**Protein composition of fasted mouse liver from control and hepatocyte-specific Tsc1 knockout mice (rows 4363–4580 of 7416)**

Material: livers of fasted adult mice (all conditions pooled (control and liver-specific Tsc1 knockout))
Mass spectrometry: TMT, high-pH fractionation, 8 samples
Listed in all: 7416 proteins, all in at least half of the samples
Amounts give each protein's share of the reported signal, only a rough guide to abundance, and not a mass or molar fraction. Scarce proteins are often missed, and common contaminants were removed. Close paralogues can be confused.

{"gene": "Tmsb10", "description": "Thymosin beta-10", "share (ppm)": 38}
{"gene": "Trappc3", "description": "Trafficking protein particle complex subunit 3", "share (ppm)": 38}
{"gene": "Limd1", "description": "LIM domain-containing protein 1", "share (ppm)": 38}
{"gene": "Dnajc5", "description": "DnaJ homolog subfamily C member 5", "share (ppm)": 38}
{"gene": "Cnrip1", "description": "CB1 cannabinoid receptor-interacting protein 1", "share (ppm)": 37}
{"gene": "Mcm6", "description": "DNA replication licensing factor MCM6", "share (ppm)": 37}
{"gene": "Nf1", "description": "Neurofibromin", "share (ppm)": 37}
{"gene": "Mrps17", "description": "Small ribosomal subunit protein uS17m", "share (ppm)": 37}
{"gene": "Parg", "description": "Poly(ADP-ribose) glycohydrolase", "share (ppm)": 37}
{"gene": "Heatr3", "description": "HEAT repeat-containing protein 3", "share (ppm)": 37}
{"gene": "Ints8", "description": "Integrator complex subunit 8", "share (ppm)": 37}
{"gene": "Foxa2", "description": "Hepatocyte nuclear factor 3-beta", "share (ppm)": 37}
{"gene": "Trappc13", "description": "Trafficking protein particle complex subunit 13", "share (ppm)": 37}
{"gene": "Steep1", "description": "STING ER exit protein", "share (ppm)": 37}
{"gene": "P01670", "description": "Ig kappa chain V-III region PC 6684", "share (ppm)": 37}
{"gene": "Rilp", "description": "Rab-interacting lysosomal protein", "share (ppm)": 37}
{"gene": "Atp6v1g1", "description": "V-type proton ATPase subunit G 1", "share (ppm)": 37}
{"gene": "Srpk2", "description": "SRSF protein kinase 2", "share (ppm)": 37}
{"gene": "Evl", "description": "Ena/VASP-like protein", "share (ppm)": 37}
{"gene": "Wdr44", "description": "WD repeat-containing protein 44", "share (ppm)": 37}
{"gene": "Errfi1", "description": "ERBB receptor feedback inhibitor 1", "share (ppm)": 37}
{"gene": "Kalrn", "description": "Kalirin", "share (ppm)": 37}
{"gene": "Lmbrd2", "description": "G-protein coupled receptor-associated protein LMBRD2", "share (ppm)": 37}
{"gene": "Tmem209", "description": "Transmembrane protein 209", "share (ppm)": 37}
{"gene": "Tbk1", "description": "Serine/threonine-protein kinase TBK1", "share (ppm)": 37}
{"gene": "Insig2", "description": "Insulin-induced gene 2 protein", "share (ppm)": 37}
{"gene": "Dnaja4", "description": "DnaJ homolog subfamily A member 4", "share (ppm)": 37}
{"gene": "Proc", "description": "Vitamin K-dependent protein C", "share (ppm)": 37}
{"gene": "Pros1", "description": "Vitamin K-dependent protein S", "share (ppm)": 37}
{"gene": "Msh6", "description": "DNA mismatch repair protein Msh6", "share (ppm)": 37}
{"gene": "Dmac2l", "description": "ATP synthase subunit s, mitochondrial", "share (ppm)": 37}
{"gene": "Fbn1", "description": "Fibrillin-1", "share (ppm)": 37}
{"gene": "Tnn", "description": "Tenascin-N", "share (ppm)": 37}
{"gene": "Kiaa1671", "description": "Uncharacterized protein KIAA1671", "share (ppm)": 37}
{"gene": "Kif21b", "description": "Kinesin-like protein KIF21B", "share (ppm)": 37}
{"gene": "Arl5a", "description": "ADP-ribosylation factor-like protein 5A", "share (ppm)": 37}
{"gene": "Chmp3", "description": "Charged multivesicular body protein 3", "share (ppm)": 37}
{"gene": "Mad1l1", "description": "Mitotic spindle assembly checkpoint protein MAD1", "share (ppm)": 37}
{"gene": "Commd5", "description": "COMM domain-containing protein 5", "share (ppm)": 37}
{"gene": "Bnip3l", "description": "BCL2/adenovirus E1B 19 kDa protein-interacting protein 3-like", "share (ppm)": 37}
{"gene": "Yipf4", "description": "Protein YIPF4", "share (ppm)": 37}
{"gene": "Pdpk1", "description": "3-phosphoinositide-dependent protein kinase 1", "share (ppm)": 37}
{"gene": "Ttc1", "description": "Tetratricopeptide repeat protein 1", "share (ppm)": 37}
{"gene": "Riok3", "description": "Serine/threonine-protein kinase RIO3", "share (ppm)": 37}
{"gene": "Vipas39", "description": "Spermatogenesis-defective protein 39 homolog", "share (ppm)": 37}
{"gene": "Rcn3", "description": "Reticulocalbin-3", "share (ppm)": 37}
{"gene": "Ptp4a1", "description": "Protein tyrosine phosphatase type IVA 1", "share (ppm)": 37}
{"gene": "Aga", "description": "N(4)-(beta-N-acetylglucosaminyl)-L-asparaginase", "share (ppm)": 37}
{"gene": "Maged1", "description": "Melanoma-associated antigen D1", "share (ppm)": 37}
{"gene": "Psen2", "description": "Presenilin-2", "share (ppm)": 37}
{"gene": "Stx2", "description": "Syntaxin-2", "share (ppm)": 37}
{"gene": "Specc1l", "description": "Cytospin-A", "share (ppm)": 37}
{"gene": "Pnpla2", "description": "Patatin-like phospholipase domain-containing protein 2", "share (ppm)": 37}
{"gene": "Lin7c", "description": "Protein lin-7 homolog C", "share (ppm)": 37}
{"gene": "Plpp3", "description": "Phospholipid phosphatase 3", "share (ppm)": 37}
{"gene": "Ehbp1l1", "description": "EH domain-binding protein 1-like protein 1", "share (ppm)": 37}
{"gene": "Timm8b", "description": "Mitochondrial import inner membrane translocase subunit Tim8 B", "share (ppm)": 37}
{"gene": "Ccdc91", "description": "Coiled-coil domain-containing protein 91", "share (ppm)": 37}
{"gene": "Rpl7l1", "description": "Large ribosomal subunit protein uL30-like 1", "share (ppm)": 36}
{"gene": "Cox6a1", "description": "Cytochrome c oxidase subunit 6A1, mitochondrial", "share (ppm)": 36}
{"gene": "Cdk9", "description": "Cyclin-dependent kinase 9", "share (ppm)": 36}
{"gene": "Cggbp1", "description": "CGG triplet repeat-binding protein 1", "share (ppm)": 36}
{"gene": "Kcmf1", "description": "E3 ubiquitin-protein ligase KCMF1", "share (ppm)": 36}
{"gene": "Rbm3", "description": "RNA-binding protein 3", "share (ppm)": 36}
{"gene": "Mrps18b", "description": "Small ribosomal subunit protein mS40", "share (ppm)": 36}
{"gene": "Bin3", "description": "Bridging integrator 3", "share (ppm)": 36}
{"gene": "Ighv1-69", "description": "Immunoglobulin heavy variable 1-69", "share (ppm)": 36}
{"gene": "Slc43a1", "description": "Large neutral amino acids transporter small subunit 3", "share (ppm)": 36}
{"gene": "Slc9a1", "description": "Sodium/hydrogen exchanger 1", "share (ppm)": 36}
{"gene": "Cd300lg", "description": "CMRF35-like molecule 9", "share (ppm)": 36}
{"gene": "Ogfod3", "description": "2-oxoglutarate and iron-dependent oxygenase domain-containing protein 3", "share (ppm)": 36}
{"gene": "Snrpg", "description": "Small nuclear ribonucleoprotein G", "share (ppm)": 36}
{"gene": "Cebpz", "description": "CCAAT/enhancer-binding protein zeta", "share (ppm)": 36}
{"gene": "Atg9a", "description": "Autophagy-related protein 9A", "share (ppm)": 36}
{"gene": "Ppp1r2", "description": "Protein phosphatase inhibitor 2", "share (ppm)": 36}
{"gene": "Lig3", "description": "DNA ligase 3", "share (ppm)": 36}
{"gene": "Dicer1", "description": "Endoribonuclease Dicer", "share (ppm)": 36}
{"gene": "Ap4e1", "description": "AP-4 complex subunit epsilon-1", "share (ppm)": 36}
{"gene": "Znf512", "description": "Zinc finger protein 512", "share (ppm)": 36}
{"gene": "Wdtc1", "description": "WD and tetratricopeptide repeats protein 1", "share (ppm)": 36}
{"gene": "Il6st", "description": "Interleukin-6 receptor subunit beta", "share (ppm)": 36}
{"gene": "Wdr3", "description": "WD repeat-containing protein 3", "share (ppm)": 36}
{"gene": "Mmgt1", "description": "ER membrane protein complex subunit 5", "share (ppm)": 36}
{"gene": "Strbp", "description": "Spermatid perinuclear RNA-binding protein", "share (ppm)": 36}
{"gene": "Znf592", "description": "Zinc finger protein 592", "share (ppm)": 36}
{"gene": "Sh2d4a", "description": "SH2 domain-containing protein 4A", "share (ppm)": 36}
{"gene": "Ppil2", "description": "RING-type E3 ubiquitin-protein ligase PPIL2", "share (ppm)": 36}
{"gene": "Tamm41", "description": "Phosphatidate cytidylyltransferase, mitochondrial", "share (ppm)": 36}
{"gene": "Camk1", "description": "Calcium/calmodulin-dependent protein kinase type 1", "share (ppm)": 36}
{"gene": "Ube2q1", "description": "Ubiquitin-conjugating enzyme E2 Q1", "share (ppm)": 36}
{"gene": "Armc8", "description": "Armadillo repeat-containing protein 8", "share (ppm)": 36}
{"gene": "Trim34a/Trim34b", "description": "E3 ubiquitin-protein ligase TRIM34A", "share (ppm)": 36}
{"gene": "Tax1bp3", "description": "Tax1-binding protein 3", "share (ppm)": 36}
{"gene": "Entpd1", "description": "Ectonucleoside triphosphate diphosphohydrolase 1", "share (ppm)": 36}
{"gene": "Gfra1", "description": "GDNF family receptor alpha-1", "share (ppm)": 36}
{"gene": "Lcp2", "description": "Lymphocyte cytosolic protein 2", "share (ppm)": 36}
{"gene": "Pwp2", "description": "Periodic tryptophan protein 2 homolog", "share (ppm)": 36}
{"gene": "Ddx20", "description": "Probable ATP-dependent RNA helicase DDX20", "share (ppm)": 36}
{"gene": "Uqcc2", "description": "Ubiquinol-cytochrome c reductase complex assembly factor 2", "share (ppm)": 36}
{"gene": "Slc25a17", "description": "Peroxisomal membrane protein PMP34", "share (ppm)": 36}
{"gene": "Sdhaf2", "description": "Succinate dehydrogenase assembly factor 2, mitochondrial", "share (ppm)": 36}
{"gene": "Fitm2", "description": "Acyl-coenzyme A diphosphatase FITM2", "share (ppm)": 36}
{"gene": "Cwc15", "description": "Spliceosome-associated protein CWC15 homolog", "share (ppm)": 36}
{"gene": "Tmem177", "description": "Transmembrane protein 177", "share (ppm)": 36}
{"gene": "Bak1", "description": "Bcl-2 homologous antagonist/killer", "share (ppm)": 36}
{"gene": "Prorp", "description": "Mitochondrial ribonuclease P catalytic subunit", "share (ppm)": 36}
{"gene": "Folr2", "description": "Folate receptor beta", "share (ppm)": 36}
{"gene": "Mrpl38", "description": "Large ribosomal subunit protein mL38", "share (ppm)": 36}
{"gene": "Angptl6", "description": "Angiopoietin-related protein 6", "share (ppm)": 36}
{"gene": "Snx8", "description": "Sorting nexin-8", "share (ppm)": 36}
{"gene": "Wdr59", "description": "GATOR2 complex protein WDR59", "share (ppm)": 36}
{"gene": "Srd5a3", "description": "Polyprenal reductase", "share (ppm)": 36}
{"gene": "Exoc3l2", "description": "Exocyst complex component 3-like 2", "share (ppm)": 35}
{"gene": "Dynll2", "description": "Dynein light chain 2, cytoplasmic", "share (ppm)": 35}
{"gene": "Susd2", "description": "Sushi domain-containing protein 2", "share (ppm)": 35}
{"gene": "Ube2d2", "description": "Ubiquitin-conjugating enzyme E2 D2", "share (ppm)": 35}
{"gene": "Arhgap18", "description": "Rho GTPase-activating protein 18", "share (ppm)": 35}
{"gene": "Acot11", "description": "Acyl-coenzyme A thioesterase 11", "share (ppm)": 35}
{"gene": "Rbm42", "description": "RNA-binding protein 42", "share (ppm)": 35}
{"gene": "Gtf3c2", "description": "General transcription factor 3C polypeptide 2", "share (ppm)": 35}
{"gene": "Slc25a32", "description": "Solute carrier family 25 member 32", "share (ppm)": 35}
{"gene": "Raf1", "description": "RAF proto-oncogene serine/threonine-protein kinase", "share (ppm)": 35}
{"gene": "Plcd1", "description": "1-phosphatidylinositol 4,5-bisphosphate phosphodiesterase delta-1", "share (ppm)": 35}
{"gene": "Add2", "description": "Beta-adducin", "share (ppm)": 35}
{"gene": "Kat7", "description": "Histone acetyltransferase KAT7", "share (ppm)": 35}
{"gene": "Prxl2b", "description": "Prostamide/prostaglandin F synthase", "share (ppm)": 35}
{"gene": "Actc1/Acta1", "description": "Actin, alpha cardiac muscle 1", "share (ppm)": 35}
{"gene": "Stag1", "description": "Cohesin subunit SA-1", "share (ppm)": 35}
{"gene": "Pfdn6", "description": "Prefoldin subunit 6", "share (ppm)": 35}
{"gene": "Fchsd2", "description": "F-BAR and double SH3 domains protein 2", "share (ppm)": 35}
{"gene": "Synpo", "description": "Synaptopodin", "share (ppm)": 35}
{"gene": "Unc119b", "description": "Protein unc-119 homolog B", "share (ppm)": 35}
{"gene": "Ergic2", "description": "Endoplasmic reticulum-Golgi intermediate compartment protein 2", "share (ppm)": 35}
{"gene": "Celf2", "description": "CUGBP Elav-like family member 2", "share (ppm)": 35}
{"gene": "Tent4b", "description": "Terminal nucleotidyltransferase 4B", "share (ppm)": 35}
{"gene": "Uaca", "description": "Uveal autoantigen with coiled-coil domains and ankyrin repeats", "share (ppm)": 35}
{"gene": "Pmvk", "description": "Phosphomevalonate kinase", "share (ppm)": 35}
{"gene": "Ndufb11", "description": "NADH dehydrogenase [ubiquinone] 1 beta subcomplex subunit 11, mitochondrial", "share (ppm)": 35}
{"gene": "Gltp", "description": "Glycolipid transfer protein", "share (ppm)": 35}
{"gene": "Dph5", "description": "Diphthine methyl ester synthase", "share (ppm)": 35}
{"gene": "Pcm1", "description": "Pericentriolar material 1 protein", "share (ppm)": 35}
{"gene": "C1qc", "description": "Complement C1q subcomponent subunit C", "share (ppm)": 35}
{"gene": "Gnl3l", "description": "Guanine nucleotide-binding protein-like 3-like protein", "share (ppm)": 35}
{"gene": "Mcur1", "description": "Mitochondrial calcium uniporter regulator 1", "share (ppm)": 35}
{"gene": "Mrtfb", "description": "Myocardin-related transcription factor B", "share (ppm)": 35}
{"gene": "Fam120c", "description": "Constitutive coactivator of PPAR-gamma-like protein 2", "share (ppm)": 35}
{"gene": "Tmem14c", "description": "Transmembrane protein 14C", "share (ppm)": 35}
{"gene": "Pak1ip1", "description": "p21-activated protein kinase-interacting protein 1", "share (ppm)": 35}
{"gene": "Ddx24", "description": "ATP-dependent RNA helicase DDX24", "share (ppm)": 35}
{"gene": "Rabgef1", "description": "Rab5 GDP/GTP exchange factor", "share (ppm)": 35}
{"gene": "Syf2", "description": "Pre-mRNA-splicing factor SYF2", "share (ppm)": 35}
{"gene": "Cyp2c67", "description": "Cytochrome P450, family 2, subfamily c, polypeptide 67", "share (ppm)": 35}
{"gene": "Hdac10", "description": "Polyamine deacetylase HDAC10", "share (ppm)": 35}
{"gene": "Tm6sf2", "description": "Transmembrane 6 superfamily member 2", "share (ppm)": 35}
{"gene": "Timmdc1", "description": "Complex I assembly factor TIMMDC1, mitochondrial", "share (ppm)": 35}
{"gene": "Itga9", "description": "Integrin alpha-9", "share (ppm)": 35}
{"gene": "Slc25a35", "description": "Solute carrier family 25 member 35", "share (ppm)": 35}
{"gene": "Rbm33", "description": "RNA-binding protein 33", "share (ppm)": 35}
{"gene": "Gys1", "description": "Glycogen [starch] synthase, muscle", "share (ppm)": 35}
{"gene": "Mapre3", "description": "Microtubule-associated protein RP/EB family member 3", "share (ppm)": 35}
{"gene": "Chmp7", "description": "Charged multivesicular body protein 7", "share (ppm)": 35}
{"gene": "Dynlt3", "description": "Dynein light chain Tctex-type 3", "share (ppm)": 35}
{"gene": "Lbp", "description": "Lipopolysaccharide-binding protein", "share (ppm)": 35}
{"gene": "Acnat2", "description": "Acyl-coenzyme A amino acid N-acyltransferase 2", "share (ppm)": 35}
{"gene": "Naaladl2", "description": "N-acetylated alpha-linked acidic dipeptidase-like 2", "share (ppm)": 35}
{"gene": "Tmem19", "description": "Transmembrane protein 19", "share (ppm)": 35}
{"gene": "Atp5if1", "description": "ATPase inhibitor, mitochondrial", "share (ppm)": 35}
{"gene": "Pnpla6", "description": "Patatin-like phospholipase domain-containing protein 6", "share (ppm)": 35}
{"gene": "Sypl1", "description": "Synaptophysin like 1", "share (ppm)": 34}
{"gene": "Rhod", "description": "Rho-related GTP-binding protein RhoD", "share (ppm)": 34}
{"gene": "Qrich1", "description": "Transcriptional regulator QRICH1", "share (ppm)": 34}
{"gene": "Virma", "description": "Protein virilizer homolog", "share (ppm)": 34}
{"gene": "Mrpl58", "description": "Large ribosomal subunit protein mL62", "share (ppm)": 34}
{"gene": "Mrps11", "description": "Small ribosomal subunit protein uS11m", "share (ppm)": 34}
{"gene": "Nelfa", "description": "Negative elongation factor A", "share (ppm)": 34}
{"gene": "Magix", "description": "PDZ domain-containing protein MAGIX", "share (ppm)": 34}
{"gene": "Chid1", "description": "Chitinase domain-containing protein 1", "share (ppm)": 34}
{"gene": "Mpdu1", "description": "Mannose-P-dolichol utilization defect 1 protein", "share (ppm)": 34}
{"gene": "Iba57", "description": "Iron-sulfur cluster assembly factor IBA57, mitochondrial", "share (ppm)": 34}
{"gene": "Lsm4", "description": "U6 snRNA-associated Sm-like protein LSm4", "share (ppm)": 34}
{"gene": "Nhp2", "description": "H/ACA ribonucleoprotein complex subunit 2", "share (ppm)": 34}
{"gene": "Arhgap25", "description": "Rho GTPase-activating protein 25", "share (ppm)": 34}
{"gene": "Atp2c1", "description": "Calcium-transporting ATPase type 2C member 1", "share (ppm)": 34}
{"gene": "Pde3b", "description": "cGMP-inhibited 3',5'-cyclic phosphodiesterase 3B", "share (ppm)": 34}
{"gene": "Plscr1", "description": "Phospholipid scramblase 1", "share (ppm)": 34}
{"gene": "Mycbp2", "description": "E3 ubiquitin-protein ligase MYCBP2", "share (ppm)": 34}
{"gene": "Ppm1l", "description": "Protein phosphatase 1L", "share (ppm)": 34}
{"gene": "Sidt2", "description": "SID1 transmembrane family member 2", "share (ppm)": 34}
{"gene": "Rpusd3", "description": "Mitochondrial mRNA pseudouridine synthase Rpusd3", "share (ppm)": 34}
{"gene": "Ptrhd1", "description": "Putative peptidyl-tRNA hydrolase PTRHD1", "share (ppm)": 34}
{"gene": "Prg4", "description": "Proteoglycan 4", "share (ppm)": 34}
{"gene": "Smg6", "description": "Telomerase-binding protein EST1A", "share (ppm)": 34}
{"gene": "Pdzd8", "description": "PDZ domain-containing protein 8", "share (ppm)": 34}
{"gene": "Cpne2", "description": "Copine-2", "share (ppm)": 34}
{"gene": "Klhdc7a", "description": "Kelch domain-containing protein 7A", "share (ppm)": 34}
{"gene": "Secisbp2", "description": "Selenocysteine insertion sequence-binding protein 2", "share (ppm)": 34}
{"gene": "Slc17a5", "description": "Sialin", "share (ppm)": 34}
{"gene": "Mrps16", "description": "Small ribosomal subunit protein bS16m", "share (ppm)": 34}
{"gene": "Phospho1", "description": "Phosphoethanolamine/phosphocholine phosphatase", "share (ppm)": 34}
{"gene": "Thoc6", "description": "THO complex subunit 6 homolog", "share (ppm)": 34}
{"gene": "Neo1", "description": "Neogenin", "share (ppm)": 34}
{"gene": "P01636", "description": "Ig kappa chain V-V region MOPC 149", "share (ppm)": 34}
{"gene": "Creb1", "description": "Cyclic AMP-responsive element-binding protein 1", "share (ppm)": 34}
{"gene": "Ca14", "description": "Carbonic anhydrase 14", "share (ppm)": 34}
{"gene": "Akt1", "description": "RAC-alpha serine/threonine-protein kinase", "share (ppm)": 34}
{"gene": "Utp11", "description": "Probable U3 small nucleolar RNA-associated protein 11", "share (ppm)": 34}
{"gene": "Kti12", "description": "Protein KTI12 homolog", "share (ppm)": 34}
{"gene": "Pabpn1", "description": "Polyadenylate-binding protein 2", "share (ppm)": 34}
{"gene": "Tgfb1i1", "description": "Transforming growth factor beta-1-induced transcript 1 protein", "share (ppm)": 34}
{"gene": "Wdr45b", "description": "WD repeat domain phosphoinositide-interacting protein 3", "share (ppm)": 34}
{"gene": "Enpp4", "description": "Bis(5'-adenosyl)-triphosphatase enpp4", "share (ppm)": 34}
{"gene": "Slc3a1", "description": "Amino acid transporter heavy chain SLC3A1", "share (ppm)": 34}
{"gene": "Mrpl20", "description": "Large ribosomal subunit protein bL20m", "share (ppm)": 34}
{"gene": "Trip10", "description": "Cdc42-interacting protein 4", "share (ppm)": 34}
{"gene": "Zc3h7b", "description": "Zinc finger CCCH type containing 7B", "share (ppm)": 34}
{"gene": "Carnmt1", "description": "Carnosine N-methyltransferase", "share (ppm)": 34}
{"gene": "Dnttip2", "description": "Deoxynucleotidyltransferase terminal-interacting protein 2", "share (ppm)": 34}
{"gene": "Ybx3", "description": "Y-box-binding protein 3", "share (ppm)": 34}